**Polar metabolites of the midbrain in 92-week-old C57BL/6N mice (HILIC, negative ion mode)**

The midbrain was isolated from aged wild-type C57BL/6N mice of both sexes after saline perfusion and flash-frozen. Its polar metabolites were extracted with cold methanol and MTBE and measured by HILIC mass spectrometry with negative electrospray ionization. The midbrain contains dopaminergic nuclei such as the substantia nigra and ventral tegmental area.

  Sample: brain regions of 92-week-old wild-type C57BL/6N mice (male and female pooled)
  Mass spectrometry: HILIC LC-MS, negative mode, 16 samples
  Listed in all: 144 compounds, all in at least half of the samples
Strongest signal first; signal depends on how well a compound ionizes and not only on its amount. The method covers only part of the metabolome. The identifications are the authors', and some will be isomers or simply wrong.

Glutamic acid; Hypoxanthine; Aspartic acid; myo-Inositol; Inosine; Uridine; Pyroglutamic acid; Inositol; Adenine; Arginine; Uracil; N-Acetylaspartic acid; Hexose phosphate; Anserine; Pyruvic acid; Guanosine; gamma-Glutamylglutamic acid; Cystine; 2-Hydroxyglutaric acid; Azelaic acid.
Pimelic acid; Alanyl-Glutamic acid; Glycerol 3-phosphate; 3'-AMP; N-Acetylneuraminic acid; Glyceraldehyde; Ala-Thr; 2-Hydroxyisobutyric acid; 3-Methyladipic acid; Histidine; FA 22:6; Sebacic acid; Phenylalanine; UDP-N-acetylglucosamine; Allantoin; Adipic acid; gamma-Glutamylglutamine; Ser-Gly; Suberic acid; Creatinine.
Cystathionine; Sorbitol; 4-Ketopimelic acid; Dehydroascorbic acid; Thr-Ala; Methionine sulfoxide; N-Acetylglucosamine 6-phosphate; Norleucine; Undecanedioic acid; Hexadecanedioic acid; 4-Hydroxyphenyllactic acid; Guanine; Arabitol; Gly-Asp; Ala-Asp; Benzoic acid; UMP; Tetradecanedioic acid; Ser-Thr; 3-Hydroxyvaleric acid.
Sorbose; Ala-Ala; Asp-Asp; Fucose 1-phosphate; Orotic acid; 6-Hydroxycaproic acid; Trehalose; 4-Hydroxybenzoic acid; UDP-glucose; 2-Hydroxystearic acid; Mannose; Saccharopine; Val-Ser; Maleic acid; Citramalic acid; Tryptophan; Octadecanedioic acid; Dodecanedioic acid; Valyl-Threonine; Propionic acid.
Ser-Val; 2'-Deoxyuridine; Pro-Ser; Pseudouridine; Glu-Thr; S-Sulfocysteine; Thr-Asp; 10-Hydroxydecanoic acid; Cholesterol sulfate; Hydroxypalmitic acid; Benzyl acetate; 3-Hydroxydodecanoic acid; 2-Isopropylmalic acid; N-Acetylglucosaminylasparagine; N-Acetylgalactosaminitol; N6-Acetyllysine; Phosphotyrosine; Arabinonic acid; 3-Hydroxyphenylacetic acid; Thymidine.
Traumatic acid; 12,13-EpOME; Prostaglandin F2beta; Psicose; Dinorprostaglandin E1; Cysteic acid; Glyceric acid; N-Acetylcarnosine; Ascorbic acid; Val-Glu; Glycyl-Valine; Glucuronic acid; N-Acetylcysteine; Salicyl alcohol; Purine; Homogentisic acid; Hypotaurine; Ethylmalonic acid; Ile-Leu; Lactitol.
Palmitic acid; Oleic acid; Valyl-Asparagine; Leu-Gln; Cellobiose; 4-Hydroxy-6-methyl-2-pyrone; 5-HETE; N-Acetylhistidine; 9-HpODE; Mucic acid; Ferulic acid; Carnosine; Cytidine; Homovanillic acid; NAD+; gamma-Glutamyltyrosine; N-Isobutyrylglycine; Indoxyl sulfate; N-Acetylglutamic acid; 2-Phosphoglyceric acid.
Methylcatechol; 13,14-Dihydro-15-keto-PGE2; 5-Hydroxyisophthalic acid; Hexanoylglycine.

Glutamate is the strongest signal, and hypoxanthine, aspartate, myo-inositol and inosine follow. Uridine and N-acetylaspartate, a marker of neuronal integrity, are also well represented. High hypoxanthine and inosine partly arise from ATP breakdown after death.